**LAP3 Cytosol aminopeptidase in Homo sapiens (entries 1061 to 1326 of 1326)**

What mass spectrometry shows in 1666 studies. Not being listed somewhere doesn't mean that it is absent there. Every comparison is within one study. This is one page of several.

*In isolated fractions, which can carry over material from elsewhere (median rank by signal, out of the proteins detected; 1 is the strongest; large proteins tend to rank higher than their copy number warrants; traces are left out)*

HCT116 cells, nucleus | #840 of 4100 (2 studies, 660 to 1000)
HCT116 cells, membranes | #650 of 2400 (1 study)
HNSCC cell lines, culture medium | #740 of 3000 (1 study)
induced pluripotent stem cells, mitochondria-enriched membranes | #780 of 3300 (1 study)
HEK293 cells, nucleoplasm | #830 of 3700 (2 studies, 770 to 900)
COLO 205 cells, culture medium | #660 of 2200 (1 study)
HCT116 cells, culture medium | #680 of 2400 (1 study)
PC-3 cells, extracellular vesicles | #850 of 3600 (1 study)
fibroblasts, mitochondria-enriched membranes | #790 of 3100 (1 study)
HEK293T cells, extracellular vesicles | #930 of 4200 (1 study)
glioblastoma cells, mitochondria-associated membranes | #1300 of 7500 (1 study)
K562 cells, mitochondria insoluble fraction | #800 of 2700 (1 study)
16HBE14o- cells, microvesicles | #960 of 3800 (1 study)
HEK293T cells, microsomes | #1300 of 6400 (1 study)
colorectal cancer organoids, culture medium | #1000 of 3700 (1 study)
fibroblasts, organelles (Homo sapiens with Murine respirovirus) | #1400 of 6700 (1 study)
fibroblasts, organelles | #1500 of 6700 (1 study)
NGP cells, plasma membrane | #1400 of 5500 (1 study)
fibroblasts, nucleus (Homo sapiens with Murine respirovirus) | #1700 of 6600 (1 study)
IMR-90 cells, insoluble fraction | #2100 of 7300 (1 study)

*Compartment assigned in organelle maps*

mitochondrion (UniProt gives cytoplasm) | Flp-In 293 cells, MRC-5 cells, fibroblasts, HEK293 cells, A549 cells

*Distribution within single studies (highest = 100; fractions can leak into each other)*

haematopoietic and lymphoid cancer cell lines 100, autonomic ganglia cancer cell lines 73, large intestine cancer cell lines 57, breast cancer cell lines 57, down to biliary tract cancer cell lines 30
HBMEC/ciB cells plasma membrane 100, HBMEC/ciB cells crude membranes 90, hCMEC/D3 cells crude membranes 41, hCMEC/D3 cells plasma membrane 39
HCC1187 cells 100, BT-549 cells 74, MCF7 cells 63, HCC1937 cells 63, down to LCC2 cells 44
HCC1419 cells 100, BT-20 cells 57, MCF7 cells 52, HCC38 cells 49, down to HCC1143 cells 37
hepatocytes 100, Kupffer cells 46, liver sinusoidal endothelial cells 15, hepatic stellate cells 13
HT-29 cells 100, RKO cells 65, induced pluripotent stem cells 49
EOL-1 cells 100, OCI-AML5 cells 87, KG-1a cells 79, NB4 cells 78, down to THP-1 cells 23
SK-MEL-1 cells 100, SK-MEL-3 cells 44, A375 cells 21, G-361 cells 18, down to SH-4 cells 16
COG-LL-356h cells 100, CCRF-SB cells 99, NALL-1 cells 72, COG-LL-394h cells 58, down to DND-41 cells 24
TT cells 100, SU.86.86 cells 57, KYSE-270 cells 50, COR-L24 cells 32
PL45 cells 100, Hs 766T cells 94, MIA PaCa-2 cells 36, AsPC-1 cells 32
Huh7 cells 100, HepG2 cells 74, PLC/PRF/5 cells 66, Hep3B cells 57, down to HuH-1 cells 20
K562 cells 100, SK-MEL-2 cells 98, Jurkat cells 90, MCF7 cells 63, down to LPS141 cells 44
Panc 10.05 cells 100, SW1990 cells 80, HPAC cells 34, PANC-1 cells 31, down to AsPC-1 cells 17
KURAMOCHI cells 100, A2780 cells 96, IGROV1 cells 70, SK-OV-3 cells 68, down to ES-2 cells 38
gastric tumor tissue immune cells 100, gastric tumor stroma 64, gastric tumor tissue 39
fractions of neural stem cells: cytosol 100, whole 84, nucleus 16
fractions of MDA-MB-231 cells: motile vesicles 100, large extracellular vesicles 63, blebbisomes 52, small extracellular vesicles 31

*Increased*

human 22Rv1 prostate cancer cells; long-term zinc treatment vs untreated: 1.6× (n=3)
human 22Rv1 prostate cancer cells vs human RWPE-1 benign prostate epithelial cells; 22Rv1 prostate cancer cells vs benign RWPE-1 cells, both in MEM: 1.7× (n=3)
human A549 cells; PR8 wild-type influenza A virus infection vs mock: 1.8× (n=6)
human A549 cells expressing doxycycline-induced V5-tagged proteins; IFNα (500 U/ml, 16 h) vs no IFNα, in V5-EGFP expressing cells: 2.9× (n=3)
human A549 cells with doxycycline-induced expression of a V5-tagged protein; interferon alpha (500 U/mL, 16 h) vs untreated, in eGFP-expressing cells: 2.5× (n=3)
human A549 cells; influenza A virus infection (18 h) vs mock: 2× (n=3)
human A549 lung epithelial cells carrying an ISG15-promoter Renilla reporter (AIR cells); wild-type IFN-beta 1x vs mock: 1.8× (n=3)
human A549 lung epithelial cells carrying an ISG15-promoter Renilla reporter (AIR cells); wild-type IFN-beta 10x vs mock: 3.6× (n=3)
human A549 lung epithelial cells carrying an ISG15-promoter Renilla reporter (AIR cells); IFN-beta deltaS13 1x vs mock: 3× (n=3)
human A549 lung epithelial cells carrying an ISG15-promoter Renilla reporter (AIR cells); IFN-beta deltaS13 10x vs mock: 6.7× (n=3)
human A549 lung epithelial cells carrying an ISG15-promoter Renilla reporter (AIR cells); IFN-beta deltaS13 vs wild-type IFN-beta, both at 1x dose: 1.6× (n=3)
human stem cell-derived lung alveolar type II epithelial cells; nsp15 H235A EndoU mutant vs wild-type SARS-CoV-2 (72 h): 2.2× (n=3)
human stem cell-derived lung alveolar type II epithelial cells; nsp15 K290A EndoU mutant vs wild-type SARS-CoV-2 (72 h): 2.2× (n=3)
amniotic fluid supernatant from human fetal pregnancies; myelomeningocele vs healthy fetuses: 1.6× (n=18)
cultured human aortic endothelial cells; interferon gamma vs untreated: 4.9× (n=2)
ascending colon biopsies from pediatric patients; Crohn's disease affected area vs control: 2.4× (n=32)
ascending colon biopsies from pediatric patients; ulcerative colitis affected area vs control: 1.7× (n=30)
ascending colon biopsies from pediatric patients; Crohn's disease affected area vs non-affected area: 1.6× (n=32)
immortalized fetal human astrocytes (SV40); interferon-gamma vs untreated: 5.4× (n=3)
primary B cells isolated from human peripheral blood and cultured; EBV infection (2 days) vs uninfected: 1.4× (n=3)
primary B cells isolated from human peripheral blood and cultured; EBV infection (4 days) vs uninfected: 2.7× (n=3)
primary B cells isolated from human peripheral blood and cultured; EBV infection (7 days) vs uninfected: 3.2× (n=3)
primary B cells isolated from human peripheral blood and cultured; EBV infection (14 days) vs uninfected: 3.7× (n=3)
primary B cells isolated from human peripheral blood and cultured; EBV infection (28 days) vs uninfected: 4× (n=3)
purified blood neutrophil granulocytes from humans; chronic granulomatous disease vs healthy: 3.5× (n=5)
human blood outgrowth endothelial cells grown in culture; interferon gamma vs untreated: 3.7× (n=3)
blood plasma fractions of elderly patients after depletion of abundant proteins; activated platelet-rich plasma vs platelet-poor plasma: 2.1× (n=32)
high-abundance-protein-depleted serum from adult humans; COVID-19 patients vs healthy controls: 1.7× (n=7)
concentrated conditioned medium of human bone marrow-derived multipotent stromal cells cultured in serum-free medium; CHIR99021 plus IFN-gamma vs untreated: 2.3× (n=4)
brain tissue from human donors; c9+FTLD-TDP vs healthy control: 1.6× (n=10)
cultured human brain endothelial cells; interferon gamma vs untreated: 5.1× (n=3)
surgically resected breast tissue from patients with triple-negative breast cancer; triple-negative breast tumor vs matched adjacent non-tumor tissue: 1.5× (n=9)
human Caco-2 cells; TNFa-mix vs untreated: 4.1× (n=6)
human Calu-3 lung adenocarcinoma cells; ancestral SARS-CoV-2 (3 days) vs UV-inactivated ancestral virus: 1.9× (n=3)
human Calu-3 lung adenocarcinoma cells; ancestral SARS-CoV-2 (3 days) vs not infected: 1.8× (n=3)
human Calu-3 lung adenocarcinoma cells; alpha variant SARS-CoV-2 (3 days) vs not infected: 1.9× (n=3)
human Calu-3 lung adenocarcinoma cells; ancestral SARS-CoV-2 (7 days) vs UV-inactivated ancestral virus: 2.1× (n=3); this study has 2 more such comparisons
engineered cardiac microtissues from human embryonic stem cell-derived cardiomyocytes and fibroblasts; hESC-macrophage engraftment vs no macrophages, day 3: 2.5× (n=7)
primary human CD4 T cells; 100 U interferon-beta vs vehicle at time point 7: 1.9× (n=4)
primary human CD4 T cells; 1000 U interferon-beta vs vehicle at time point 7: 1.8× (n=4)
cerebrospinal fluid from human patients; subarachnoid hemorrhage vs control: 1.7× (n=4)
primary chronic lymphocytic leukemia B cells from peripheral blood of patients, cultured ex vivo; 96 h after BCR stimulation vs before stimulation: 1.5× (n=6)
extracellular vesicles isolated from the interstitium of human colon tissue; colon tumour vs non-tumour mucosa: 1.6× (n=10)
colon mucosa from surgical resections of humans; inflamed Crohn's disease vs non-IBD control: 1.7× (n=8)
colorectal cancer patient-derived organoid cells expanded in culture; interferon gamma (600 ng/ml, 48 h) vs DMSO vehicle control: 5.9× (n=3)
primary human coronary artery endothelial cells cultured for 7 days; 1% O2 vs 20% O2 for 7 days: 1.6× (n=5)
human neocortex-derived neuroepithelial stem cell cultures; 90 days of differentiation vs undifferentiated stem cells: 1.6× (n=3)
human neocortex-derived neuroepithelial stem cell cultures; 120 days of differentiation vs undifferentiated stem cells: 1.6× (n=2)
adipocytes differentiated in culture from stromal vascular fraction cells of human subcutaneous adipose tissue; rosiglitazone vs solvent control: 1.7× (n=7)
conditioned medium of human DiFi colorectal cancer cells; 3D bioreactor vs 2D plate culture, exomeres: 2.3× (n=3)
pan-cytokeratin-positive keratinocytes laser-microdissected from FFPE skin biopsies of people; DRESS vs healthy skin: 2× (n=5)
pan-cytokeratin-positive keratinocytes laser-microdissected from FFPE skin biopsies of people; toxic epidermal necrolysis vs healthy skin: 5.3× (n=5)
esophageal biopsies from humans; Barrett's esophagus vs normal esophagus: 3× (n=5)
human gingival fibroblasts cultured in vitro; HSV-1 infection 36 h vs 0 h: 2× (n=3)
human gingival fibroblasts cultured in vitro; HSV-1 infection 48 h vs 0 h: 2.2× (n=3)
human gingival fibroblasts cultured in vitro; HSV-1 infection 72 h vs 0 h: 2.3× (n=3)
human HAP1 cells; USP18 knockout vs wild type, both treated with IFN: 3.1× (n=3)
human HAP1 cells; IFNα2a vs untreated, in USP18 knockout: 4.5× (n=3)
human HAP1 wild-type cells; IFNγ vs untreated: 2.1× (n=3)
human HAP1 TAP2 knockout cells; IFNγ vs untreated, in TAP2 knockout cells: 2× (n=3)
extracellular vesicles from human HEK-293T cells; TSPAN2 overexpression vs CD63 overexpression: 1.6× (n=3)
lysosomes purified from human HEK293T cells; LYSET knockout vs wild type: 1.9× (n=3)
human induced pluripotent stem cells undergoing hepatogenic differentiation; day 20 of HC3X differentiation vs day 0 undifferentiated: 1.6× (n=4)
human HFF-1 foreskin fibroblasts; HCMV infection (48 h) vs mock, in wild-type cells: 2.5× (n=4)
human HFF-1 foreskin fibroblasts; HCMV infection (72 h) vs mock, in wild-type cells: 1.9× (n=4)
human HFF-1 foreskin fibroblasts; HCMV infection (48 h) vs mock, in ZAP knockout cells: 2.4× (n=4)
human HFF-1 foreskin fibroblasts; HCMV infection (72 h) vs mock, in ZAP knockout cells: 2.1× (n=4)
human HT-1080 cells; PSTK knockout vs wild type: 1.5× (n=5)
cultured human umbilical vein endothelial cells; interferon gamma vs untreated: 4.2× (n=3)
NP-40-insoluble fraction of human IMR90 lung fibroblasts; replicative senescent vs proliferative: 1.5× (n=4)
NP-40-insoluble fraction of human IMR90 lung fibroblasts; replicative senescent vs proliferative, both ATP-supplemented: 1.6× (n=4)
H9 human embryonic stem cells differentiating into induced neurons by NGN2 induction; day 4 vs day 0 of neuronal differentiation: 1.3× (n=2)
H9 human embryonic stem cells differentiating into induced neurons by NGN2 induction; day 6 vs day 0 of neuronal differentiation: 1.3× (n=2)
H9 human embryonic stem cells differentiating into induced neurons by NGN2 induction; day 8 vs day 0 of neuronal differentiation: 1.4× (n=2)
H9 human embryonic stem cells differentiating into induced neurons by NGN2 induction; day 10 vs day 0 of neuronal differentiation: 1.4× (n=2)
infrarenal abdominal aorta tissue from human adults; aneurysm tissue without thrombus vs control aorta: 1.9× (n=5)
laser-microdissected inner epidermis (excluding stratum corneum) of human skin biopsies; lesional psoriasis skin vs healthy control skin: 1.5× (n=8)
intestinal biopsies (ileum or colon) from newly diagnosed, treatment-naive patients and healthy controls; Crohn's disease vs healthy control: 1.9× (n=67)
small extracellular vesicles from the supernatant of human iPSC-derived astrocytes; TNFα and IL-1β stimulation (14 days) vs unstimulated: 6.1× (n=5)
human iPSC-derived cardiomyocytes; day 60 vs day 5 of maturation, wild type: 2× (n=3)
human iPSC-derived cardiomyocytes; day 60 vs day 5 of maturation, cTnC D65A mutant: 2.5× (n=3)
human induced pluripotent stem cells differentiated into keratinocytes in culture; passage 0 vs day 17 of differentiation: 1.8× (n=5)
macrophages differentiated from human induced pluripotent stem cells; IFNγ plus LPS (48 h) vs untreated: 3.4× (n=3)
macrophages differentiated from human induced pluripotent stem cells; IFNγ plus LPS vs IL-4 (48 h): 2.9× (n=3)
human jejunal enteroids derived from adult stem cells; apical-out suspension culture vs Matrigel culture, both in differentiation medium for 6 days: 1.9× (n=4)
human JeKo-1 mantle cell lymphoma cells with CRISPR activation; CTL019 CAR-T cells (3 days) vs no CAR-T cells, non-targeting control: 2.7× (n=3)
cultured human kidney endothelial cells; interferon gamma vs untreated: 4.6× (n=3)
immortalized human KM155C25 skeletal muscle satellite cells; differentiation day 4 (96 h) vs proliferating myoblasts (day -1): 1.3× (n=3)
cultured human liver endothelial cells; interferon gamma vs untreated: 3.9× (n=3)
human LNCaP prostate cancer cells grown as 3D organoids in matrix; apalutamide-resistant vs parental: 1.5× (n=4)
human LNCaP prostate cancer cells vs human RWPE-1 benign prostate epithelial cells; LNCaP prostate cancer cells vs benign RWPE-1 cells, both in MEM: 3.6× (n=3)
cultured human lung endothelial cells; interferon gamma vs untreated: 4.7× (n=3)
monocyte-derived myeloid cells from healthy human blood donors vs monocytes from healthy human blood donors; M1 macrophages vs monocytes: 7.6× (n=3)
monocyte-derived myeloid cells from healthy human blood donors vs monocytes from healthy human blood donors; M2 macrophages vs monocytes: 3.2× (n=3)
human MCF-7 breast cancer cells FACS-sorted from 3D spheroids; co-culture with neural progenitor cells vs spheroids alone: 1.3× (n=4)
human MCF7 breast cancer cells; long-term estrogen-deprived (LTED) vs parental, both serum-starved and unstimulated: 1.8× (n=3)
human MCF7 breast cancer cells; long-term estrogen deprivation vs parental regular medium: 1.6× (n=3)
human MD55A3 melanoma cells; IFNγ (250 U/ml, 48 h) vs untreated: 3× (n=2)
serum-free culture medium of human MDA-MB-231 breast cancer cells; palbociclib (7 days) vs DMSO: 1.4× (n=3)
surface proteins of human monocyte-derived macrophages differentiated in culture from CD14+ blood monocytes; interferon gamma (M1 polarisation) vs M-CSF-only control: 7.2× (n=2)
in vitro polarized macrophages derived from blood monocytes of healthy donors; M1 polarization (LPS + IFN-gamma) vs M2 polarization (IL-4 + IL-13): 2× (n=3)
human NCI-H1944 lung adenocarcinoma cells; IFN-γ (24 h) vs no IFN-γ, both with negative control siRNA: 2× (n=3)
human NCI-H1944 lung adenocarcinoma cells; IFN-γ (48 h) vs no IFN-γ, both with negative control siRNA: 2.3× (n=3)
human NCI-H1944 lung adenocarcinoma cells; IFN-γ (24 h) vs no IFN-γ, both with PTP4A1 siRNA: 2.3× (n=3)
human NCI-H1944 lung adenocarcinoma cells; IFN-γ (48 h) vs no IFN-γ, both with PTP4A1 siRNA: 2.6× (n=3)
cytosol of blood neutrophils from people; severe COVID-19 vs healthy: quantified only in severe COVID-19 (n=4)
cytosol of blood neutrophils from people; critical COVID-19 vs healthy: quantified only in critical COVID-19 (n=4)
formalin-fixed paraffin-embedded pancreas tissue from people; acinar cell carcinoma vs normal: 1.6× (n=9)
formalin-fixed paraffin-embedded pancreas tissue from people; pancreatic ductal adenocarcinoma vs normal: 1.8× (n=9)
human PC3 prostate cancer cells vs human RWPE-1 benign prostate epithelial cells; PC3 prostate cancer cells vs benign RWPE-1 cells, both in MEM: 1.5× (n=3)
single human PC3 prostate cancer cells; cisplatin-induced drug-resistant cells vs parental: 2.7× (n=72)
human ReNcell neural stem cells differentiated into neurons; day 8 vs day 0 of neuronal induction, 2D culture: 2.1× (n=2)
human ReNcell neural stem cells differentiated into neurons; day 18 vs day 0 of neuronal induction, 2D culture: 3.8× (n=2)
human ReNcell neural stem cells differentiated into neurons; day 18 vs day 0 of neuronal induction, 3D culture: 1.8× (n=2)
skin biopsies of human volunteers and psoriasis patients; psoriatic lesional skin vs healthy skin: 1.6× (n=5)
skin biopsies of human volunteers and psoriasis patients; lesional vs normally looking skin of psoriasis patients: 2.7× (n=5)
human SKOV3-IP1 ovarian cancer cells; 500 nM decitabine vs untreated: 1.6× (n=3)
human SNU-C5 colorectal cancer cells; IFNγ priming vs no priming, both infected with EPEC-0 for 2 h: 1.5× (n=2)
human SNU-C5 colorectal cancer cells; IFNγ priming vs no priming, both infected with EPEC-1 for 2 h: 1.5× (n=2)
tear fluid collected on Schirmer strips from human adults; Sjögren's syndrome dry eye vs healthy subjects: 3.3× (n=6)
laser-microdissected grey matter of temporal cortex from human post-mortem brain; semantic dementia vs non-demented controls: 2.1× (n=22)
post-mortem middle temporal lobe grey matter from human donors; early-onset Alzheimer's disease vs age-matched cognitively unimpaired younger controls: 2.9× (n=11)
post-mortem middle temporal lobe grey matter from human donors; late-onset Alzheimer's disease vs age-matched cognitively unimpaired older controls: 2× (n=31)
human THP-1 monocytic cells; LPS (100 ng/ml, 24 h) vs untreated: 1.6× (n=3)
human THP-1 cells; Semliki Forest virus infection vs mock: 1.5× (n=4)
human THP-1 monocytic cells; interferon alpha (10 ng/mL, 16 h) vs untreated: 1.8× (n=3)
human THP-1 monocytic cells; 40 nM bis-HTE-dd-cGAMP for 18 h vs untreated: 2.1× (n=4)
serum-free conditioned medium from PMA-differentiated human THP-1 macrophages; M1 polarisation (IFN-γ and LPS) vs unpolarised M0: 2.1× (n=3)
PMA-differentiated human THP-1 macrophages; LPS + IFNγ (48 h) vs PBS control: 2.8× (n=4)
PMA-differentiated human THP-1 macrophages; M1-like polarization (IFN-gamma + LPS) vs M0 macrophages: 3.2× (n=3)
human TOV-112D ovarian cancer cells treated with transfection reagent; tRNALeu(TAA) transfection vs no tRNA, both with 100 nM camptothecin: 1.6× (n=3)
trophoblast organoids derived from human trophoblast stem cells; BAP1 overexpression vs control: 1.9× (n=3)
tumour interstitial fluid from human skin tumour biopsies; squamous cell carcinoma vs basal cell carcinoma: 2.1× (n=7)
human U-2 OS osteosarcoma cells; IFN-γ (24 h) vs untreated control at 24 h: 2× (n=3)
human WERI-RB1 retinoblastoma cells; etoposide-resistant WERI-ETOR vs parental WERI-RB1: 1.8× (n=5)

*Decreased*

human bone marrow reticulocytes vs human circulating reticulocytes isolated from peripheral blood; bone marrow (immature) reticulocytes vs circulating reticulocytes: 1.7× (n=4)
human carotid artery tissue; complicated lesion vs atheromatous plaque: quantified only in Atheroma (n=5)
10-week cortical organoids differentiated from human induced pluripotent stem cells vs human induced pluripotent stem cells (UCLiOO017-A-1 line); cortical organoids (IDMA medium) vs undifferentiated iPSCs: 1.8× (n=3)
10-week cortical organoids differentiated from human induced pluripotent stem cells vs human induced pluripotent stem cells (UCLiOO017-A-1 line); cortical organoids (BrainPhys medium) vs undifferentiated iPSCs: 1.7× (n=3)
human neural stem cells differentiated in culture for 14 days vs human neural stem cells in culture; 14 days of differentiation (PBS) vs undifferentiated: 1.6× (n=3)
human HEK293 cells; MRPS27 knockout vs wild type: 1.7× (n=4)
human HEK293T cells; MLN4924 vs DMSO in cysteine-free medium: 1.7× (n=4)
human HFFF-TERT fibroblasts; MG132 (from 2 h after infection) vs no MG132, in vaccinia virus infection at 12 h: 1.4× (n=3)
human hiPSC-derived Ngn2-induced neurons vs human hiPSCs; Ngn2-induced neurons (18 days) vs hiPSCs: 1.9× (n=2)
human iPSC-derived NGN2-induced glial-free excitatory neurons (igNeurons) differentiated from iPSCs; 9 days of differentiation vs undifferentiated iPSCs: 2.6× (n=3)
human iPSC-derived NGN2-induced glial-free excitatory neurons (igNeurons) differentiated from iPSCs; day 15 vs day 9 of differentiation: 1.5× (n=3)
human iPSC-derived NGN2-induced glial-free excitatory neurons (igNeurons) differentiated from iPSCs; day 40 neurons vs undifferentiated iPSCs: 4.7× (n=3)
human iPSC-derived cells carrying doxycycline-inducible NGN2, cultured feeder-free; day 14 of neuronal induction vs undifferentiated iPSCs: 1.6× (n=3)
human induced pluripotent stem cells 201B7 vs human dermal fibroblasts HDF1388 in culture; iPSC 201B7 vs parental dermal fibroblasts: 2.2× (n=3)
human KOLF2.1J iPSCs differentiated into neurons in culture; day 21 of neuronal differentiation vs undifferentiated iPSCs: 1.8× (n=5)
human KOLF2.1J iPSCs differentiated into neurons in culture; day 28 of neuronal differentiation vs undifferentiated iPSCs: 2× (n=5)
human Ff-I01 iPSCs differentiated into hepatocyte-like cells in 2D culture; day 4 of differentiation vs day 0 iPSCs: 2.1× (n=2)
human Ff-I01 iPSCs differentiated into hepatocyte-like cells in 2D culture; day 7 of differentiation vs day 0 iPSCs: 2.7× (n=3)
human Ff-I01 iPSCs differentiated into hepatocyte-like cells in 2D culture; day 9 of differentiation vs day 0 iPSCs: 2.5× (n=3)
human Ff-I01 iPSCs differentiated into hepatocyte-like cells in 2D culture; day 11 of differentiation vs day 0 iPSCs: 2.5× (n=3); this study has 2 more such comparisons
liver tissue from patients with hepatocellular carcinoma; hepatocellular carcinoma tumor vs adjacent non-tumor tissue: 2.2× (n=124)
liver tissue of hepatocellular carcinoma patients; hepatocellular carcinoma tumor vs matched adjacent non-tumor tissue: 1.8× (n=8)
human LUHMES cells differentiated towards neurons in culture; day 15 of differentiation vs day 0, wild type: 2.8× (n=3)
human macrophages cultured on type I collagen; M2a vs M1 polarization, both in 2D culture: 2.7× (n=2)
human SH-SY5Y neuroblastoma cells infected with Trypanosoma cruzi; ST8Sia2 siRNA silencing vs transfection reagent alone, both infected with T. cruzi: 2.1× (n=3)
full-thickness skin biopsies from leg wounds of healthy older adults; 2 days after wounding vs 1 day after wounding: 1.4× (n=14)
human SNU475 hepatocarcinoma cells; PRDX6 knockout vs wild type: 1.5× (n=4)
formalin-fixed paraffin-embedded soft tissue sarcoma tumours from patients; leiomyosarcoma vs undifferentiated pleomorphic sarcoma: 2.2× (n=10)
formalin-fixed paraffin-embedded soft tissue sarcoma tumours from patients; synovial sarcoma vs undifferentiated pleomorphic sarcoma: 3.8× (n=8)
human T-5H-FC#1 myxoid liposarcoma model cells transduced with lentiviral shRNA, grown as adherent monolayer cultures; GPX1 shRNA knockdown vs non-targeting control shRNA: 2× (n=3)
culture supernatant of human U937 cells; TNF plus Smac mimetic plus IDN-6556 (7 h) vs untreated: 1.8× (n=4)
human UM-Chor1 chordoma cells expressing Cas9; TBXT-inhibiting DARPin D4 vs control DARPin E3_5, both with non-targeting sgRNA: 2.9× (n=3)
human UM-Chor1 chordoma cells expressing Cas9; TBXT-inhibiting DARPin D4 vs control DARPin E3_5, both with IGFBP3 knockout: 2.1× (n=3)
tissue-engineered human veins; reconditioning with whole blood vs decellularized: 1.5× (n=15)

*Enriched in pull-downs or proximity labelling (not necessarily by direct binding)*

anti-V5 pull-downs from human A549 cells expressing doxycycline-induced V5-tagged proteins; V5-LAP3 pull-down vs V5-EGFP pull-down, both after IFNα: 1200000× (n=3)
co-immunoprecipitates from transfected human cells; IL-12alpha co-IP vs empty vector, both UV-irradiated: 2.6× (n=3)
co-immunoprecipitates from transfected human cells; IL-23alpha co-IP vs empty vector, both UV-irradiated: 3.1× (n=3)
APEX2 proximity-labelling streptavidin pull-downs from human HEK293 Flp-In T-REx cells; APEX2-ULK1 vs APEX2 alone, both with non-targeting siRNA: 4.1× (n=3)
streptavidin pull-downs of biotin-labelled proteins from human HEK293 cells expressing mitochondrial matrix-targeted APEX2; MTS-APEX2 labelling pull-down vs negative control: 35× (n=3)
antibody-guided proximity-labeling pull-downs from human HEK293T cells; anti-SSBP1 antibody vs control IgG: 4.8× (n=3)
anti-HA pull-downs from human HEK293T AIFM1 knockout cells; AIFM1-HA pull-down vs mock: quantified only in AIFM1-HA (n=4)
anti-Flag pull-downs from human HEK293T cells; Flag-p62 pull-down vs empty vector pull-down: quantified only in Flag-p62 (n=3)
streptavidin pull-downs from patient-derived glioblastoma culture U3017MG; endocytosed biotinylated capture vs control capture, hypoxia: 5.4× (n=3)
APEX2 proximity-labelling streptavidin pull-downs from human U2OS Flp-In T-REx cells expressing mitochondria-anchored FRB-FIS1; APEX2-ULK1 wild type vs APEX2 alone, both tethered to mitochondria: 4× (n=3)
streptavidin pull-downs from human U87MG glioma cells; endocytosed biotinylated capture vs control capture, hypoxia: 3.8× (n=3)

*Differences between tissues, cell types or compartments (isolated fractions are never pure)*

Homo sapiens A549 cells; late vs early endosomes, infected without amphotericin B: 1.7× higher (n=3)
Homo sapiens; primary adipocytes vs stromal vascular fraction: 1.6× lower (n=7)
Homo sapiens ascites; EV-rich SEC fraction vs bulk protein SEC fraction: 12× higher (n=12)
extracellular vesicles isolated by density gradient from postmortem brain tissue of individuals with Alzheimer's disease; density fraction 4 (endo-lysosomal-enriched EVs) vs fraction 1 (plasma membrane-enriched EVs): 2.4× lower (n=8)
extracellular vesicles isolated by density gradient from postmortem brain tissue of individuals with Alzheimer's disease; density fraction 8 vs fraction 1: 2.5× lower (n=5)
archival FFPE triple-negative breast cancer tissue, laser-microdissected cellular neighborhoods; immune-enriched vs tumor-enriched cellular neighborhood: 1.6× higher (n=4)
Homo sapiens culture medium; CAF secretome vs colorectal cancer cell secretome: 1.4× lower (n=9)
Homo sapiens CD4+ T cells; nucleus vs cytosol, resting cells: 3.5× lower (n=3)
Homo sapiens CD4+ T cells; membrane/organelle fraction vs cytosol, resting cells: 1.8× lower (n=3)
cortical brain tissue of healthy adult humans; isolated cerebral vessels vs bulk cortical tissue: 1.8× lower (n=4)
Homo sapiens cultured cells; nucleus vs cytoplasm in mock-infected cells: 20× lower (n=4)
laser-capture microdissected formalin-fixed lung tissue from humans; epithelium overlying fibroblastic foci vs IPF alveoli: 1.5× lower (n=11)
Homo sapiens; fibroblasts vs iPSCs: 1.4× higher (n=3)
Homo sapiens foreskin fibroblasts; nuclear vs cytoplasmic fraction, mock-infected: 5.4× lower (n=3)
Homo sapiens; tumor cell regions vs cancer-associated fibroblast regions: 1.6× lower (n=3)
Homo sapiens plasma membrane; HBMEC/ciB vs hCMEC/D3 plasma membrane: 2.5× higher (n=3)
Homo sapiens HEK293F cells; nuclear fraction vs cytoplasmic fraction: 16× lower (n=4)
human HEK293T cells expressing cleavable epitope-tagged REEP5; microsomes vs cell lysate: 1.4× lower (n=3)
human HEK293T cells expressing cleavable epitope-tagged SEC61b; microsomes vs cell lysate: 1.6× lower (n=3)
Homo sapiens; hepatic stellate cells vs hepatocytes: 6.3× lower (n=3)
Homo sapiens; HepG2 cells vs PH5CH hepatocytes: 1.9× higher (n=3)
Homo sapiens; HT-29 cells vs iPSCs: 2× higher (n=3)
Homo sapiens; KURAMOCHI vs OVSAHO cells: 1.8× higher (n=6)
Homo sapiens; KURAMOCHI vs NIHOVCAR3 cells: 1.7× higher (n=6)
Homo sapiens; KURAMOCHI vs CAOV3 cells: 1.5× higher (n=6)
Homo sapiens; liver sinusoidal endothelial cells vs hepatocytes: 5.4× lower (n=3)
laser-microdissected formalin-fixed paraffin-embedded lung sections from people with idiopathic pulmonary fibrosis; blood vessels vs alveoli: 1.8× lower (n=3)
Homo sapiens; MCF-7 vs HEK293 cells: 2× higher (n=3)
extracellular vesicles from human MDA-MB-231 breast cancer cells; MoVes vs small EVs: 3.3× higher (n=3)
Homo sapiens; monocytes vs CD8+ T cells: 2.5× higher (n=4)
human neural stem cells; nucleus vs whole cell input: 4.8× lower (n=4)
human neural stem cells; nucleus vs cytosol: 5.8× lower (n=4)
Homo sapiens; hSYN1::dTomato+ neurons vs SOX2::EGFP+ progenitors at day 40: 1.6× lower (n=3)
Homo sapiens; hSYN1::dTomato+ neurons vs SOX2::EGFP+ progenitors at day 90: 1.4× lower (n=3)
Homo sapiens; hSYN1::dTomato+ neurons vs SOX2::EGFP+ progenitors at day 120: 1.4× lower (n=3)
Homo sapiens; islets vs exocrine tissue, non-pregnant: 1.5× lower (n=6)
Homo sapiens; stroma vs tumor epithelium: 1.6× higher (n=15)
Homo sapiens; PC3 vs 22RV1 cells, both vehicle controls in full medium: 1.5× higher (n=2)
Homo sapiens; RKO cells vs iPSCs: 1.3× higher (n=3)
Homo sapiens; SCC-25 cells vs HSC-6 cells: 2.5× lower (n=3)
human SW480 colorectal cancer cells; large extracellular vesicles vs cell lysate: 3.2× lower (n=3)
human SW480 colorectal cancer cells; small membrane-bound remnants vs cell lysate: 2.2× lower (n=3)
laser-microdissected formalin-fixed post-mortem human brain tissue; white matter vs cortex in control brain: 2.5× higher (n=3)

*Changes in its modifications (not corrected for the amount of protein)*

K221 ubiquitylation (GlyGly on lysine) (P28838): left atrial appendage tissue of patients undergoing cardiac valve surgery; atrial fibrillation vs sinus rhythm: 1.9× lower (n=3)
K469 acetylation (P28838): human HAP1 cells; HDAC3 knockout with catalytically inactive HDAC3 vs wild type: 1.3× lower (n=3)
S238 phosphorylation (P28838): human MCF7 breast cancer cells; long-term estrogen-deprived (LTED) vs parental, both serum-starved and unstimulated: 6.6× higher (n=3)